Title: TG 34:0

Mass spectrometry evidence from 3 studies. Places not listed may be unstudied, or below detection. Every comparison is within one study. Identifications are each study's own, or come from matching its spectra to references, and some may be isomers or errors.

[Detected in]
- aortic valve (Homo sapiens); 1 study
- blood serum (Rattus norvegicus); 1 study

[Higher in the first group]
- lauric acid-rich diet vs normal chow, both with vehicle — plasma of female mice with experimental autoimmune encephalomyelitis — 980x (n=9)

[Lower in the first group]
- fibrotic vs mildly diseased section — tricuspid aortic valve tissue from female patients with fibro-calcific aortic valve disease — 2.3x (n=6)
- calcific vs mildly diseased section — tricuspid aortic valve tissue from female patients with fibro-calcific aortic valve disease — 2.9x (n=6)